== cysNC – Sulfate adenylyltransferase subunit 1, Pseudomonas putida ==

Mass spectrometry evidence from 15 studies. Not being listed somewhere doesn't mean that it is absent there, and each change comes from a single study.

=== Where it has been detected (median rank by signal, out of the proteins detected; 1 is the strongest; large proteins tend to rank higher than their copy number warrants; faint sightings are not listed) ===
  cultured cells: no. 120 of 2000 (14 studies, middle half 110 to 220)

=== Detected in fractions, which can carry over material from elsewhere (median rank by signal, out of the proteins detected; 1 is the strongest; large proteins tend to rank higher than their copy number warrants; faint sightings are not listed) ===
  cultured cells, membranes: no. 200 of 2400 (1 study)

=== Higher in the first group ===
  0.2 mM NaF vs no NaF in crcB deletion — Pseudomonas putida KT2440 cells in early exponential growth — 1.7-fold (n=3)

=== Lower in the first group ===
  2-aminoethylphosphonate as sole phosphorus source vs low phosphate — membrane-enriched fraction of cultured Pseudomonas putida BIRD-1 ΔaepXVW mutant cells — 1.8-fold (n=3)